Zwilch Protein zwilch homolog in Mus musculus

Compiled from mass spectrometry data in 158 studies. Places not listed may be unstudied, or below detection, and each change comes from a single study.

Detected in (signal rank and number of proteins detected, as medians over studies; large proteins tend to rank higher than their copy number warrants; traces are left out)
- retinal progenitor cells	no. 260 of 4700 (1 study)
- late 1-cell embryo	no. 620 of 5200 (2 studies, 570 to 670)
- late 2-cell embryo	no. 630 of 5200 (2 studies, 540 to 730)
- MII oocytes	no. 750 of 5200 (3 studies, 560 to 1500)
- fetal liver HSPCs	no. 740 of 3800 (1 study)
- 4-cell embryo	no. 1100 of 3600 (2 studies, 820 to 1400)
- 8-cell embryo	no. 1200 of 3900 (2 studies, 770 to 1600)
- muscle satellite cells	no. 1000 of 2700 (1 study)
- B16-F10 cells	no. 1900 of 7400 (1 study)
- N9 microglia	no. 1900 of 6300 (1 study)
- E0771 cells	no. 1900 of 6000 (1 study)
- full-grown oocytes	no. 1400 of 3200 (2 studies, 1300 to 1500)
- B cells	no. 2200 of 7500 (1 study)
- embryo	no. 1900 of 5400 (2 studies, 900 to 2800)
- MH22a cells	no. 2000 of 6300 (1 study)
- spinal cord stem cell cultures	no. 2400 of 7700 (1 study)
- round spermatids	no. 2300 of 7000 (1 study)
- gastruloids	no. 2000 of 5000 (1 study)
- ML-1 cells	no. 2400 of 7000 (1 study)
- 1-cell embryo	no. 1500 of 2500 (1 study)
- mini-oocytes	no. 2300 of 6000 (1 study)
- blastocyst	no. 2200 of 5100 (2 studies, 1500 to 2900)
- spermatocytes	no. 2600 of 7000 (1 study)
- B16 cells	no. 2300 of 5600 (1 study)
- oocytes and preimplantation embryos	no. 1700 of 2600 (1 study)
- pluripotent stem cells	no. 2800 of 7000 (1 study)
- NSC-34 cells	no. 2700 of 6300 (1 study)
- spermatogonia	no. 2600 of 5900 (2 studies, 2400 to 2900)
- posterior presomitic mesoderm	no. 3000 of 7400 (1 study)
- blood progenitor cells	no. 3200 of 8300 (1 study)
- embryonic stem cells	no. 2500 of 5000 (23 studies, middle half 2200 to 2800)
- Th17 cells	no. 2800 of 6000 (1 study)
- γδT17 cells	no. 2800 of 6100 (1 study)
- anterior presomitic mesoderm	no. 3200 of 7500 (1 study)
- somites	no. 3200 of 7500 (1 study)
- head	no. 2800 of 5800 (1 study)
- activated splenocytes	no. 2600 of 5000 (1 study)
- oocytes	no. 2300 of 3700 (3 studies, 1900 to 3500)
- Th2 cells	no. 3200 of 7200 (2 studies, 2100 to 4300)
- MutuDC cells	no. 3100 of 6400 (1 study)
- pancreatic cancer organoids	no. 2800 of 5100 (1 study)
- embryo head	no. 3500 of 7400 (1 study)
- cytotoxic T cells	no. 3300 of 6600 (5 studies, 2800 to 3800)
- T-cell blasts	no. 2600 of 4100 (1 study)
- NIH-3T3 cells	no. 3200 of 6200 (4 studies, 2800 to 3900)
- primary myoblasts	no. 3200 of 6000 (1 study)
- bone marrow	no. 3600 of 7600 (2 studies, 3400 to 3800)
- embryonic fibroblasts	no. 3400 of 6700 (15 studies, middle half 2600 to 3800)
- bone marrow-derived macrophages	no. 3500 of 7100 (4 studies, 3200 to 3800)
- LLC cells	no. 3100 of 5500 (1 study)
- immortalized bone marrow-derived macrophages	no. 3200 of 5700 (2 studies, 2600 to 3700)
- hematopoietic progenitor cells	no. 3400 of 6600 (1 study)
- C2C12 cells	no. 3600 of 7200 (1 study)
- CD8+ T cells	no. 3500 of 6900 (8 studies, middle half 3200 to 3700)
- Ba/F3 cells	no. 3100 of 5300 (2 studies, 2800 to 3400)
- muscle stem cells	no. 3600 of 6900 (1 study)
- BV-2 cells	no. 3400 of 6200 (3 studies, 2600 to 4400)
- T cells	no. 3600 of 6800 (2 studies, 3100 to 4000)
- lymph node T cells	no. 3700 of 7000 (1 study)
- CLU177 cells	no. 2800 of 4100 (1 study)
- cancer-associated fibroblasts	no. 3300 of 5500 (1 study)
- mIMCD3 cells	no. 3300 of 5400 (1 study)
- immortalized macrophages	no. 3100 of 4900 (1 study)
- bone marrow neutrophils	no. 2900 of 4200 (1 study)
- bone marrow inflammatory monocytes	no. 3700 of 6700 (1 study)
- Neuro-2a cells	no. 3900 of 7200 (2 studies, 3800 to 4000)
- CGR8 cells	no. 3600 of 6000 (1 study)
- MIN6 cells	no. 4200 of 8300 (1 study)
- spleen	no. 4000 of 7500 (3 studies, 3500 to 4200)
- IMG microglial cells	no. 4200 of 7700 (2 studies, 4000 to 4500)
- RAW264.7 cells	no. 3600 of 5500 (2 studies, 2900 to 4300)
- CD4+ T cells	no. 3900 of 6600 (4 studies, 3200 to 4500)
- pancreatic epithelial cells	no. 3600 of 5400 (1 study)
- LM3 cells	no. 3700 of 5800 (1 study)
- cortical astrocytes	no. 4000 of 6500 (1 study)
- BMA3.1A7 cells	no. 3700 of 5500 (1 study)
- tenocytes	no. 4000 of 6200 (1 study)
- testis	no. 4100 of 6600 (6 studies, 2100 to 4600)
- fibroblasts	no. 4100 of 6400 (2 studies, 3100 to 5100)
- AML cells	no. 3900 of 5600 (1 study)
- bEnd.3 cells	no. 3900 of 5600 (1 study)
- activated B cells	no. 4600 of 7800 (2 studies, 3700 to 5500)
- forearm bone	no. 4400 of 6400 (1 study)
- thymus	no. 5000 of 8000 (1 study)
- Hepa 1-6 cells	no. 4900 of 7800 (1 study)
- ovary	no. 5200 of 7900 (1 study)
- spinal cord macrophages	no. 5600 of 8400 (1 study)
- hepatoma cells	no. 6000 of 8600 (1 study)

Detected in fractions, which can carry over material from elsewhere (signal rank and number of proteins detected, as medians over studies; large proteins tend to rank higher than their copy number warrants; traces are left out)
- embryonic stem cells, mitotic chromosomes	no. 890 of 3100 (1 study)

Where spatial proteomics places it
- cytosol (UniProt gives chromosome and centromere)	E14TG2a cells

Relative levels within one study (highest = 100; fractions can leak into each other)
- late 1-cell embryo 100, late 2-cell embryo 89, MII oocytes 84, 4-cell embryo 84, down to blastocyst 43
- fractions of neural stem cells: cytosol 100, whole 54, nucleus 13

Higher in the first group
- activated vs naive [primary B cells from mouse lymph nodes]: quantified only in Activated control (n=3)
- LPS and IL-4 (24 h) vs naive [CD19+ B cells sorted from lymph nodes of adult C57BL/6 mice]: quantified only in LPS + IL-4 (n=3)
- anti-CD40 + IL-4 (40 h) vs naive [B cells purified from lymph nodes of adult C57BL/6 mice]: quantified only in CD40 + IL-4 (n=3)
- anti-IgM (40 h) vs naive [B cells purified from lymph nodes of adult C57BL/6 mice]: quantified only in IgM (n=3)
- anti-IgM + anti-CD40 (40 h) vs naive [B cells purified from lymph nodes of adult C57BL/6 mice]: quantified only in IgM + CD40 (n=3)
- anti-IgM + anti-CD40 + IL-4 (40 h) vs naive [B cells purified from lymph nodes of adult C57BL/6 mice]: quantified only in IgM + CD40 + IL-4 (n=3)
- anti-IgM + IL-4 (40 h) vs naive [B cells purified from lymph nodes of adult C57BL/6 mice]: quantified only in IgM + IL-4 (n=3)
- CD3/CD28 stimulation for 48 h vs not stimulated, Foxk1 knockout [CD8+ T cells from wild-type mice]: quantified only in KO 48 h (n=4)
- wild-type C. rodentium-attached cells (6 dpi) vs uninfected [EpCAM+ colonic epithelial cells sorted from distal colon of C57BL/6 mice]: 1.6× (n=3)
- CRM12 C. rodentium-attached cells (6 dpi) vs uninfected [EpCAM+ colonic epithelial cells sorted from distal colon of C57BL/6 mice]: 1.5× (n=3)
- postnatal day 15 vs day 10 [oocytes isolated from mouse ovaries]: 1.6× (n=6)

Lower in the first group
- Myc knockout vs control [splenic follicular B cells from mice, sorted and activated in culture with anti-IgM and IL-4 for 24 h]: 5.6× (n=3)
- rapamycin vs no rapamycin, both with anti-IgM + anti-CD40 + IL-4 [primary B cells from mouse lymph nodes, activated in culture]: 16× (n=3)
- quizartinib (24 h) vs untreated [mouse Ba/F3 cells expressing FLT3-ITD with the insertion in the tyrosine kinase domain]: 1.8× (n=4)
- blastocyst vs full-grown oocyte [blastocysts from C57BL/6J female x PWK/PhJ male mice, cultured in vitro from 8-cell embryos vs full-grown oocytes of C57BL/6J female mice]: 4.8× (n=2)
- mTOR inhibitor (5 days) vs normal E4.5 [single pre-implantation mouse embryos]: quantified only in E4.5 normal (n=4)
- CYLD-deficient vs wild-type, day 3 of reprogramming [mouse embryonic fibroblasts and early iPSC colonies during reprogramming with Yamanaka factors]: 2.5× (n=3)
- Mycobacterium tuberculosis infection (MOI 5, 24 h) vs uninfected [J774.2 mouse macrophage cells]: 1.5× (n=3)
- bleomycin (21 days) vs PBS, in wild type [lung of adult C57BL/6J mice]: 1.6× (n=3)
- 450 mOsm/l medium vs 350 mOsm/l control, both at 37 °C [quiescent primary lung fibroblasts from mice, grown to confluence in culture]: 1.5× (n=2)
- IL-4 vs untreated [cultured primary mouse mast cells]: 2× (n=4)
- IL-4 and IL-33 vs untreated [cultured primary mouse mast cells]: 1.6× (n=4)
- 4F mini-oocytes (day 21) vs in vivo fully grown oocytes [oocyte-like cells (mini-oocytes) induced in culture from mouse embryonic stem cells vs fully grown oocytes collected from ovaries of mice]: 2× (n=3)
- 8F mini-oocytes (day 21) vs in vivo fully grown oocytes [oocyte-like cells (mini-oocytes) induced in culture from mouse embryonic stem cells vs fully grown oocytes collected from ovaries of mice]: 2.2× (n=3)
- LPS vs untreated, in ROSA control knockout cells [RAW264.7-Dox-Cas9 mouse macrophage cells with Cas9 induced by doxycycline]: 2.1× (n=3)
- 4 weeks vs 1 week of age [spleen of C57BL/6J mice]: 2.2× (n=10)
- 8 weeks vs 4 weeks of age [spleen of C57BL/6J mice]: 2.8× (n=10)
- fluvastatin pre-treatment vs none, both LPS + IL-4 in cholesterol-free medium [splenic B cells from adult C57BL/6J mice]: 3.1× (n=4)
- NHWD870 (4 mg/kg, 3 weeks) vs untreated [testis of six-week-old male C57 mice]: 1.3× (n=3)

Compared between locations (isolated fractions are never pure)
- nucleus vs cytosol [mouse neural stem cells]: 7× lower (n=4)
- TIS vs parental cell lysate [Mus musculus T-cell blasts]: 1.6× higher (n=3)

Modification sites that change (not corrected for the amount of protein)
- S88 and/or S91 phosphorylation (Q8R060): Ybx1 shRNA knockdown vs non-targeting shRNA [mouse Ba/F3 pro-B cells expressing JAK2 V617F]: 1.8× higher (n=4)